## Fatty acids in mitochondria of FADS2-knockout human U2OS cells fed linoleic acid

FADS2 encodes the delta-6 desaturase that begins the conversion of linoleic acid (18:2) into longer polyunsaturated fatty acids. U2OS osteosarcoma cells lacking FADS2, made by CRISPR editing, were supplemented with linoleic acid or left untreated. Crude mitochondria were isolated, and fatty acids released by alkaline hydrolysis were measured by liquid chromatography–tandem mass spectrometry.

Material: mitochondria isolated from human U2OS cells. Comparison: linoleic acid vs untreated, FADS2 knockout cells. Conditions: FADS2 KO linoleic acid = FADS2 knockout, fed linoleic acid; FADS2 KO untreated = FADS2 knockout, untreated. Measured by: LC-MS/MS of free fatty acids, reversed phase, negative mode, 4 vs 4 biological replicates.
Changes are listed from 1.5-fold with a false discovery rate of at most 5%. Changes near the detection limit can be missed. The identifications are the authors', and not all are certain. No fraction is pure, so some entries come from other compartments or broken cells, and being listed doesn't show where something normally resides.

Of 15 compounds tested, 4 were higher and none lower in “FADS2 KO linoleic acid” than in “FADS2 KO untreated”.

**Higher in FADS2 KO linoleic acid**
FA 18:2  6.6-fold, 4/4 agree, q=4e-05
FA 20:2  2.2-fold, 4/4 agree, q=0.006
FA 20:3  2-fold, 4/4 agree, q=0.005
FA 22:2  1.7-fold, 4/4 agree, q=0.05

Linoleic acid accumulates strongly, together with the elongation products 20:2 and 22:2. This suggests that supplied linoleate is diverted to chain elongation when delta-6 desaturation is lost. The rise in 20:3 may indicate residual desaturation or another route, since isomers are not resolved.